# Bos taurus LGALS1 – Galectin-1

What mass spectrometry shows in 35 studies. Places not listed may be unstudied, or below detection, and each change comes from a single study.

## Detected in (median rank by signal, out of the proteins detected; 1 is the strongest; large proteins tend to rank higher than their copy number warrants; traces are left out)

granulosa cells	rank 15 of 4100 (1 study)
soft palate epithelial cells (Bos taurus with Foot-and-mouth disease virus)	rank 31 of 2400 (1 study)
corpus luteum	rank 38 of 1700 (1 study)
endometrial epithelial cells	rank 60 of 1700 (1 study)
submandibular gland	rank 98 of 3100 (1 study)
skeletal muscle	rank 76 of 580 (2 studies, 61 to 90)
myoblasts	rank 220 of 4800 (1 study)
testis	rank 230 of 4400 (1 study)
foodcrust	rank 73 of 230 (1 study)
blastocyst	rank 300 of 2200 (2 studies, 87 to 510)
embryo	rank 270 of 1700 (1 study)
cumulus cells	rank 340 of 2100 (1 study)
4-6 cell embryo	rank 300 of 1600 (1 study)
longissimus thoracis muscle	rank 180 of 600 (1 study)
oocytes	rank 200 of 700 (2 studies, 150 to 250)
8-12 cell embryo	rank 310 of 1600 (1 study)
cerebral cortex	rank 290 of 1200 (1 study)
MDBK cells	rank 540 of 3100 (1 study)
MDBK cells (Bos taurus with Caprine alphaherpesvirus 1)	rank 560 of 3100 (1 study)
vitreous humor	rank 360 of 1200 (1 study)
peripheral blood lymphocytes	rank 500 of 1900 (1 study)
rumen epithelium	rank 640 of 3000 (1 study)
rumen wall	rank 310 of 560 (1 study)
arcuate nucleus	rank 920 of 4300 (1 study)
kidney	rank 1400 of 5200 (1 study)
anterior pituitary	rank 1300 of 3800 (1 study)

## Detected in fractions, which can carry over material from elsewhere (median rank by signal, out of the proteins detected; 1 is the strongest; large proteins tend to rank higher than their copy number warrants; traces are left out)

oviduct, decellularized extracellular matrix	rank 59 of 2500 (1 study)
rod outer segments, membranes	rank 120 of 2900 (1 study)
retinal rod outer segment discs, soluble fraction	rank 33 of 140 (1 study)
bone, guanidine HCl extract	rank 80 of 620 (1 study)
ovarian cortex, decellularized extracellular matrix	rank 150 of 1900 (1 study)
ovarian medulla, decellularized extracellular matrix	rank 210 of 2200 (1 study)
bone, hydroxylamine extract	rank 110 of 410 (1 study)
uterine fluid, extracellular vesicles	rank 270 of 2100 (1 study)
endometrium, decellularized extracellular matrix	rank 260 of 1900 (1 study)
blood serum, filter-retained particles	rank 220 of 1100 (1 study)
BL20 cells, extracellular vesicles (Bos taurus with Theileria annulata)	rank 230 of 810 (1 study)
heart, mitochondria	rank 710 of 3500 (1 study)

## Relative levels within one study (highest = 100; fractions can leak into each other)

oviduct decellularized extracellular matrix 100, ovarian cortex decellularized extracellular matrix 29, ovarian medulla decellularized extracellular matrix 22, endometrium decellularized extracellular matrix 13

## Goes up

TNFα/IL-6/sIL-6R cytokines vs untreated — culture medium of knee articular cartilage explants from 1-2-week-old calves — 1.8× (n=3)
injury plus cytokines vs untreated — culture medium of knee articular cartilage explants from 1-2-week-old calves — 2.2× (n=3)
conventional differentiation medium vs undifferentiated myoblasts in myoblast medium — primary bovine myoblast lines derived from skeletal muscle and expanded in culture — 2× (n=2)

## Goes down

dexamethasone vs none, both with injury plus cytokines — culture medium of knee articular cartilage explants from 1-2-week-old calves — 3.8× (n=3)

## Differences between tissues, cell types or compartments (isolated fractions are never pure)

endometrium vs oviduct — Bos taurus decellularized extracellular matrix — 7.7× lower (n=10)